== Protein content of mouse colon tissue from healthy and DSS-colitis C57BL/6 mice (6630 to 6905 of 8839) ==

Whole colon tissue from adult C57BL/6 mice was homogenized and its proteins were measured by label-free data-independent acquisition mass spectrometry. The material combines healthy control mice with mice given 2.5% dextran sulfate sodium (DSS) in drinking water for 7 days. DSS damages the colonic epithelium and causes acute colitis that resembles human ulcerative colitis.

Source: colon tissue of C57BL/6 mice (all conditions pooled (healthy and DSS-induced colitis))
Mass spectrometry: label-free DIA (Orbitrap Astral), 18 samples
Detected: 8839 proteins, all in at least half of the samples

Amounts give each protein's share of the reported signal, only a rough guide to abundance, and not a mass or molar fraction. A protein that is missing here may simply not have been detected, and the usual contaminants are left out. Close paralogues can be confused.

symbol	protein id	protein name	abundance (ppm)
Dnajb14	Q149L6	DnaJ homolog subfamily B member 14	8.7
Slc28a2	O88627	Sodium/nucleoside cotransporter 2	8.7
Jmjd7	P0C872	Bifunctional peptidase and (3S)-lysyl hydroxylase Jmjd7	8.7
Gstm7	Q80W21	Glutathione S-transferase Mu 7	8.7
Ddx24	Q9ESV0	ATP-dependent RNA helicase DDX24	8.7
Vps8	Q0P5W1	Vacuolar protein sorting-associated protein 8 homolog	8.7
Tent5a	D3Z5S8	Terminal nucleotidyltransferase 5A	8.7
Arhgap30	Q640N3	Rho GTPase-activating protein 30	8.6
Tgfbr2	Q62312	TGF-beta receptor type-2	8.6
Cox4i2	Q91W29	Cytochrome c oxidase subunit 4 isoform 2, mitochondrial	8.6
Snx33	Q4VAA7	Sorting nexin-33	8.6
Katnb1	Q8BG40	Katanin p80 WD40 repeat-containing subunit B1	8.6
Celsr1	O35161	Cadherin EGF LAG seven-pass G-type receptor 1	8.6
Sestd1	Q80UK0	SEC14 domain and spectrin repeat-containing protein 1	8.6
Pde1b	Q01065	Dual specificity calcium/calmodulin-dependent 3',5'-cyclic nucleotide phosphodiesterase 1B	8.6
Znrf2	Q71FD5	E3 ubiquitin-protein ligase ZNRF2	8.6
Calhm6	Q8C9E8	Calcium homeostasis modulator protein 6	8.6
Gtf2e2	Q9D902	General transcription factor IIE subunit 2	8.6
Rassf4	Q8CB96	Ras association domain-containing protein 4	8.6
Cldn4	O35054	Claudin-4	8.6
Mtg1	Q8R2R6	Mitochondrial ribosome-associated GTPase 1	8.6
Limd2	Q8BGB5	LIM domain-containing protein 2	8.6
Traf7	Q922B6	E3 ubiquitin-protein ligase TRAF7	8.6
Plpp5	Q3UMZ3	Phospholipid phosphatase 5	8.6
Acbd6	Q9D061	Acyl-CoA-binding domain-containing protein 6	8.6
Smyd3	Q9CWR2	Histone-lysine N-methyltransferase SMYD3	8.6
Secisbp2l	Q6A098	Selenocysteine insertion sequence-binding protein 2-like	8.6
Dus2	Q9D7B1	tRNA-dihydrouridine(20) synthase [NAD(P)+]-like	8.6
Trio	Q0KL02	Triple functional domain protein	8.6
Vgf	Q0VGU4	Neurosecretory protein VGF	8.6
Cdk19	Q8BWD8	Cyclin-dependent kinase 19	8.6
Nrbf2	Q8VCQ3	Nuclear receptor-binding factor 2	8.5
Rab3il1	Q8VDV3	Guanine nucleotide exchange factor for Rab-3A	8.5
Setd6	Q9CWY3	N-lysine methyltransferase SETD6	8.5
Ptpn14	Q62130	Tyrosine-protein phosphatase non-receptor type 14	8.5
Serinc1	Q9QZI8	Serine incorporator 1	8.5
Clcn4	Q61418	H(+)/Cl(-) exchange transporter 4	8.5
Casp9	Q8C3Q9	Caspase-9	8.5
Ss18	Q62280	Protein SSXT	8.5
B4galnt3	Q6L8S8	Beta-1,4-N-acetylgalactosaminyltransferase 3	8.5
Ap1s3	Q7TN05	AP-1 complex subunit sigma-3	8.5
Mtatp6	P00848	ATP synthase F(0) complex subunit a	8.5
Ggt6	Q6PDE7	Glutathione hydrolase 6	8.5
Chek2	Q9Z265	Serine/threonine-protein kinase Chk2	8.5
Slc22a23	Q3UHH2	Solute carrier family 22 member 23	8.5
Tnfrsf11a	O35305	Tumor necrosis factor receptor superfamily member 11A	8.5
Fgd2	Q8BY35	FYVE, RhoGEF and PH domain-containing protein 2	8.5
Ttc19	Q8CC21	Tetratricopeptide repeat protein 19, mitochondrial	8.5
Eepd1	Q3TGW2	Endonuclease/exonuclease/phosphatase family domain-containing protein 1	8.5
Ints7	Q7TQK1	Integrator complex subunit 7	8.5
Cactin	Q9CS00	Splicing factor Cactin	8.5
Rhbdd1	Q8BHC7	Rhomboid-related protein 4	8.5
Plxdc2	Q9DC11	Plexin domain-containing protein 2	8.5
Cd180	Q62192	CD180 antigen	8.5
Wdr76	A6PWY4	WD repeat-containing protein 76	8.5
Hycc2	Q8C729	Hyccin 2	8.5
Nktr	P30415	NK-tumor recognition protein	8.5
Cln5	Q3UMW8	Bis(monoacylglycero)phosphate synthase CLN5	8.5
Cdc27	A2A6Q5	Cell division cycle protein 27 homolog	8.5
Tsen54	Q8C2A2	tRNA-splicing endonuclease subunit Sen54	8.4
F10	O88947	Coagulation factor X	8.4
Brd9	Q3UQU0	Bromodomain-containing protein 9	8.4
Usp32	F8VPZ3	Ubiquitin carboxyl-terminal hydrolase 32	8.4
Dxo	O70348	Decapping and exoribonuclease protein	8.4
Prmt6	Q6NZB1	Protein arginine N-methyltransferase 6	8.4
Rcbtb1	Q6NXM2	RCC1 and BTB domain-containing protein 1	8.4
Cd4	P06332	T-cell surface glycoprotein CD4	8.4
Rpusd3	Q14AI6	Mitochondrial mRNA pseudouridine synthase Rpusd3	8.4
Gtf2h1	Q9DBA9	General transcription factor IIH subunit 1	8.4
Pipox	Q9D826	Peroxisomal sarcosine oxidase	8.4
Tmem115	Q9WUH1	Transmembrane protein 115	8.4
Selenow	P63300	Selenoprotein W	8.4
Lbp	Q61805	Lipopolysaccharide-binding protein	8.4
Dennd4b	Q3U1Y4	DENN domain-containing protein 4B	8.4
Telo2	Q9DC40	Telomere length regulation protein TEL2 homolog	8.4
Polr1a	O35134	DNA-directed RNA polymerase I subunit RPA1	8.4
Eeig1	Q78T81	Early estrogen-induced gene 1 protein	8.4
Wdr91	Q7TMQ7	WD repeat-containing protein 91	8.4
Rgl2	Q61193	Ral guanine nucleotide dissociation stimulator-like 2	8.4
Plp1	P60202	Myelin proteolipid protein	8.4
Chtf18	Q8BIW9	Chromosome transmission fidelity protein 18 homolog	8.4
Fam221a	Q8C790	Protein FAM221A	8.4
Sh3pxd2a	O89032	SH3 and PX domain-containing protein 2A	8.4
Unc119	Q9Z2R6	Protein unc-119 homolog A	8.4
Pomgnt2	Q8BW41	Protein O-linked-mannose beta-1,4-N-acetylglucosaminyltransferase 2	8.4
Aurka	P97477	Aurora kinase A	8.4
Aig1	Q9D8B1	Androgen-induced gene 1 protein	8.4
Evi5	P97366	Ecotropic viral integration site 5 protein	8.4
Nr2f6	P43136	Nuclear receptor subfamily 2 group F member 6	8.4
Miga2	Q8BK03	Mitoguardin 2	8.4
Nf2	P46662	Merlin	8.4
Itpka	Q8R071	Inositol-trisphosphate 3-kinase A	8.4
Ints14	Q8R3P6	Integrator complex subunit 14	8.4
Trappc14	Q3UTZ3	Trafficking protein particle complex subunit 14	8.3
Fbxl15	Q91W61	F-box/LRR-repeat protein 15	8.3
C2cd2	E9Q3C1	C2 domain-containing protein 2	8.3
Terf2	O35144	Telomeric repeat-binding factor 2	8.3
Rps6ka5	Q8C050	Ribosomal protein S6 kinase alpha-5	8.3
Tspan9	Q8BJU2	Tetraspanin-9	8.3
Pex11a	Q9Z211	Peroxisomal membrane protein 11A	8.3
Bdh2	Q8JZV9	Dehydrogenase/reductase SDR family member 6	8.3
Kntc1	Q8C3Y4	Kinetochore-associated protein 1	8.3
Uqcc5	Q8C1Q6	Ubiquinol-cytochrome c reductase complex assembly factor 5	8.3
Ifi205a	Q8CGE8	Interferon-activable protein 205-A	8.3
Bst1	Q64277	ADP-ribosyl cyclase/cyclic ADP-ribose hydrolase 2	8.3
Nradd	Q8CJ26	Death domain-containing membrane protein NRADD	8.3
Pikfyve	Q9Z1T6	1-phosphatidylinositol 3-phosphate 5-kinase	8.3
Kptn	Q8VCX6	KICSTOR complex protein kaptin	8.3
Ddr2	Q62371	Discoidin domain-containing receptor 2	8.3
Tmbim1	Q8BJZ3	Protein lifeguard 3	8.3
Tmem79	Q9D709	Transmembrane protein 79	8.3
Zhx2	Q8C0C0	Zinc fingers and homeoboxes protein 2	8.3
Arhgap32	Q811P8	Rho GTPase-activating protein 32	8.3
Arl6	O88848	ADP-ribosylation factor-like protein 6	8.3
Panx1	Q9JIP4	Pannexin-1	8.3
Cep55	Q8BT07	Centrosomal protein of 55 kDa	8.3
Pou2f1	P25425	POU domain, class 2, transcription factor 1	8.3
Cmah	Q61419	Cytidine monophosphate-N-acetylneuraminic acid hydroxylase	8.3
Itm2c	Q91VK4	Integral membrane protein 2C	8.3
Ireb2	Q811J3	Iron-responsive element-binding protein 2	8.3
Plekha1	Q8BUL6	Pleckstrin homology domain-containing family A member 1	8.3
Dohh	Q99LN9	Deoxyhypusine hydroxylase	8.3
Tmem201	A2A8U2	Transmembrane protein 201	8.3
Arhgap26	Q6ZQ82	Rho GTPase-activating protein 26	8.3
Ncoa7	Q6DFV7	Nuclear receptor coactivator 7	8.2
Ufsp1	Q9CZP0	Ufm1-specific protease 1	8.2
Zdhhc3	Q8R173	Palmitoyltransferase ZDHHC3	8.2
Acvrl1	Q61288	Activin receptor type-1-like	8.2
Wbp4	Q61048	WW domain-binding protein 4	8.2
Znf22	Q9ERU3	Zinc finger protein 22	8.2
Q8K207	Q8K207	Uncharacterized protein C1orf21 homolog	8.2
Dpcd	Q8BPA8	Protein DPCD	8.2
Eif4ebp1	Q60876	Eukaryotic translation initiation factor 4E-binding protein 1	8.2
Poglut2	Q9JHP7	Protein O-glucosyltransferase 2	8.2
Ldhd	Q7TNG8	Probable D-lactate dehydrogenase, mitochondrial	8.2
Uxt	Q9WTZ0	Protein UXT	8.2
Mmp9	P41245	Matrix metalloproteinase-9	8.2
Rab3b	Q9CZT8	Ras-related protein Rab-3B	8.2
Actr8	Q8R2S9	Actin-related protein 8	8.2
Fes	P16879	Tyrosine-protein kinase Fes/Fps	8.2
Rrad	O88667	GTP-binding protein RAD	8.2
Sfxn5	Q925N0	Sideroflexin-5	8.2
Q9CRW3	Q9CRW3	UPF0538 protein C2orf76 homolog	8.2
Bcl3	Q9Z2F6	B-cell lymphoma 3 protein homolog	8.2
Slc38a7	Q8BWH0	Sodium-coupled neutral amino acid transporter 7	8.2
Tifa	Q793I8	TRAF-interacting protein with FHA domain-containing protein A	8.2
Atg2a	Q6P4T0	Autophagy-related protein 2 homolog A	8.2
Dalrd3	Q6PJN8	DALR anticodon-binding domain-containing protein 3	8.2
Rpusd4	Q9CWX4	Pseudouridylate synthase RPUSD4, mitochondrial	8.1
Fam151b	D3YUE4	Protein FAM151B	8.1
Samd4b	Q80XS6	Protein Smaug homolog 2	8.1
Snrnp27	Q8K194	U4/U6.U5 small nuclear ribonucleoprotein 27 kDa protein	8.1
Fbxo45	Q8K3B1	F-box/SPRY domain-containing protein 1	8.1
Pde4d	Q01063	3',5'-cyclic-AMP phosphodiesterase 4D	8.1
Rabep1	O35551	Rab GTPase-binding effector protein 1	8.1
Ccnl1	Q52KE7	Cyclin-L1	8.1
Acacb	E9Q4Z2	Acetyl-CoA carboxylase 2	8.1
Nthl1	O35980	Endonuclease III-like protein 1	8.1
Xaf1	Q5NBU8	XIAP-associated factor 1	8.1
Exog	Q8C163	Nuclease EXOG, mitochondrial	8.1
Mtmr3	Q8K296	Phosphatidylinositol-3,5-bisphosphate 3-phosphatase MTMR3	8.1
Arhgap24	Q8C4V1	Rho GTPase-activating protein 24	8.1
Pitpnc1	Q8K4R4	Cytoplasmic phosphatidylinositol transfer protein 1	8.1
Nfasc	Q810U3	Neurofascin	8.1
Pex1	Q5BL07	Peroxisomal ATPase PEX1	8.1
Rrp7a	Q9D1C9	Ribosomal RNA-processing protein 7 homolog A	8.1
Zfyve16	Q80U44	Zinc finger FYVE domain-containing protein 16	8.1
Dvl1	P51141	Segment polarity protein dishevelled homolog DVL-1	8.1
Asb6	Q91ZU1	Ankyrin repeat and SOCS box protein 6	8.1
Gch1	Q05915	GTP cyclohydrolase 1	8.1
Phkb	Q7TSH2	Phosphorylase b kinase regulatory subunit beta	8.1
Irf4	Q64287	Interferon regulatory factor 4	8
Plek2	Q9WV52	Pleckstrin-2	8
Dcun1d4	Q8CCA0	DCN1-like protein 4	8
Smyd2	Q8R5A0	N-lysine methyltransferase SMYD2	8
Ctsk	P55097	Cathepsin K	8
Lsm14b	Q8CGC4	Protein LSM14 homolog B	8
Tmprss2	Q9JIQ8	Transmembrane protease serine 2	8
Gabarap	Q9DCD6	Gamma-aminobutyric acid receptor-associated protein	8
Rbm34	Q8C5L7	RNA-binding protein 34	8
Hltf	Q6PCN7	Helicase-like transcription factor	8
Dnmt3a	O88508	DNA (cytosine-5)-methyltransferase 3A	8
Orc4	O88708	Origin recognition complex subunit 4	8
Bmp2k	Q91Z96	BMP-2-inducible protein kinase	8
Shroom2	A2ALU4	Protein Shroom2	8
Rbm15b	Q6PHZ5	Putative RNA-binding protein 15B	8
Zdhhc7	Q91WU6	Palmitoyltransferase ZDHHC7	8
Tbc1d22a	Q8R5A6	TBC1 domain family member 22A	8
Rbm19	Q8R3C6	Probable RNA-binding protein 19	8
Csnk1g2	Q8BVP5	Casein kinase I isoform gamma-2	8
Ngdn	Q9DB96	Neuroguidin	8
Pomgnt1	Q91X88	Protein O-linked-mannose beta-1,2-N-acetylglucosaminyltransferase 1	8
Iap	P03975	IgE-binding protein	8
Ddx49	Q4FZF3	Probable ATP-dependent RNA helicase DDX49	8
Slc6a8	Q8VBW1	Sodium- and chloride-dependent creatine transporter 1	8
Trmt11	Q9CWH5	tRNA (guanine(10)-N(2))-methyltransferase TRMT11	8
Tns4	Q8BZ33	Tensin-4	8
Rtn2	O70622	Reticulon-2	8
Snrk	Q8VDU5	SNF-related serine/threonine-protein kinase	8
Kmt2c	Q8BRH4	Histone-lysine N-methyltransferase 2C	8
Lgals12	Q91VD1	Galectin-12	8
Ipmk	Q7TT16	Inositol polyphosphate multikinase	8
Zc3h12d	Q8BIY3	Probable ribonuclease ZC3H12D	8
Cep131	Q62036	Centrosomal protein of 131 kDa	8
Gata6	Q61169	Transcription factor GATA-6	8
Med11	Q9D8C6	Mediator of RNA polymerase II transcription subunit 11	8
Rrm2	P11157	Ribonucleoside-diphosphate reductase subunit M2	8
Nubpl	Q9CWD8	Iron-sulfur cluster transfer protein NUBPL	8
Zrsr2-ps1	Q64707	U2 small nuclear ribonucleoprotein auxiliary factor 35 kDa subunit-related protein 2-like	7.9
Tenm3	Q9WTS6	Teneurin-3	7.9
Pias1	O88907	E3 SUMO-protein ligase PIAS1	7.9
Znf330	Q922H9	Zinc finger protein 330	7.9
Brpf3	B2KF05	Bromodomain and PHD finger-containing protein 3	7.9
Il6st	Q00560	Interleukin-6 receptor subunit beta	7.9
Arid4a	F8VPQ2	AT-rich interactive domain-containing protein 4A	7.9
Lin54	Q571G4	Protein lin-54 homolog	7.9
Hnf1b	P27889	Hepatocyte nuclear factor 1-beta	7.9
Slc7a6os	Q7TPE5	Probable RNA polymerase II nuclear localization protein SLC7A6OS	7.9
Pigh	Q5M9N4	Phosphatidylinositol N-acetylglucosaminyltransferase subunit H	7.9
Cox10	Q8CFY5	Protoheme IX farnesyltransferase, mitochondrial	7.9
Tut1	Q8R3F9	Speckle targeted PIP5K1A-regulated poly(A) polymerase	7.9
Snip1	Q8BIZ6	Smad nuclear-interacting protein 1	7.9
Rbl1	Q64701	Retinoblastoma-like protein 1	7.9
B3galt4	Q9Z0F0	Beta-1,3-galactosyltransferase 4	7.9
Tfcp2l1	Q3UNW5	Transcription factor CP2-like protein 1	7.9
Phrf1	A6H619	PHD and RING finger domain-containing protein 1	7.9
Mfsd4a	Q6PDC8	Major facilitator superfamily domain-containing protein 4A	7.9
Gab2	Q9Z1S8	GRB2-associated-binding protein 2	7.9
Sidt2	Q8CIF6	SID1 transmembrane family member 2	7.9
Strada	Q3UUJ4	STE20-related kinase adapter protein alpha	7.9
Srpx2	Q8R054	Sushi repeat-containing protein SRPX2	7.9
Ncapg2	Q6DFV1	Condensin-2 complex subunit G2	7.8
Prim1	P20664	DNA primase small subunit	7.8
Dok3	Q9QZK7	Docking protein 3	7.8
Znf771	Q8BJ90	Zinc finger protein 771	7.8
Eif4ebp3	Q80VV3	Eukaryotic translation initiation factor 4E-binding protein 3	7.8
Usf2	Q64705	Upstream stimulatory factor 2	7.8
Pstk	Q8BP74	L-seryl-tRNA(Sec) kinase	7.8
Itfg2	Q91WI7	KICSTOR complex protein ITFG2	7.8
Snx30	Q8CE50	Sorting nexin-30	7.8
Grb14	Q9JLM9	Growth factor receptor-bound protein 14	7.8
Pxk	Q8BX57	PX domain-containing protein kinase-like protein	7.8
Rnf220	Q6PDX6	E3 ubiquitin-protein ligase Rnf220	7.8
Arhgap28	Q8BN58	Rho GTPase-activating protein 28	7.8
Thap11	Q9JJD0	THAP domain-containing protein 11	7.8
Mrfap1	Q9CQL7	MORF4 family-associated protein 1	7.8
Cbfa2t3	O54972	Protein CBFA2T3	7.8
Ep400	Q8CHI8	E1A-binding protein p400	7.8
Sirt1	Q923E4	NAD-dependent protein deacetylase sirtuin-1	7.8
Ccm2	Q8K2Y9	Cerebral cavernous malformations protein 2 homolog	7.8
Capn11	Q6J756	Calpain-11	7.7
Ten1	Q9D7K2	CST complex subunit TEN1	7.7
Pdxp	P60487	Chronophin	7.7
Arid2	E9Q7E2	AT-rich interactive domain-containing protein 2	7.7
Pitpnm1	O35954	Membrane-associated phosphatidylinositol transfer protein 1	7.7
Lsamp	Q8BLK3	Limbic system-associated membrane protein	7.7
Pdss2	Q33DR3	All trans-polyprenyl-diphosphate synthase PDSS2	7.7
Cd276	Q8VE98	CD276 antigen	7.7
Ugcg	O88693	Ceramide glucosyltransferase	7.7
Dgkd	E9PUQ8	Diacylglycerol kinase delta	7.7
Ring1	O35730	E3 ubiquitin-protein ligase RING1	7.7
Fut11	Q8BHC9	GDP-fucose protein O-fucosyltransferase 4	7.7
Znf219	Q6IQX8	Zinc finger protein 219	7.7
Zng1	Q8VEH6	Zinc-regulated GTPase metalloprotein activator 1	7.7
Mblac1	Q8BWY4	Metallo-beta-lactamase domain-containing protein 1	7.7
Polr1g	Q76KJ5	DNA-directed RNA polymerase I subunit RPA34	7.7
Masp2	Q91WP0	Mannan-binding lectin serine protease 2	7.7
Taf9	Q8VI33	Transcription initiation factor TFIID subunit 9	7.7
Smpd1	Q04519	Sphingomyelin phosphodiesterase	7.7
Stard13	Q923Q2	StAR-related lipid transfer protein 13	7.7
Prtn3	Q61096	Myeloblastin	7.7
Phip	Q8VDD9	PH-interacting protein	7.7
Rem1	O35929	GTP-binding protein REM 1	7.7
Slc66a2	Q80XM9	Solute carrier family 66 member 2	7.7
Sh3d21	Q7TSG5	SH3 domain-containing protein 21	7.7
Ndel1	Q9ERR1	Nuclear distribution protein nudE-like 1	7.7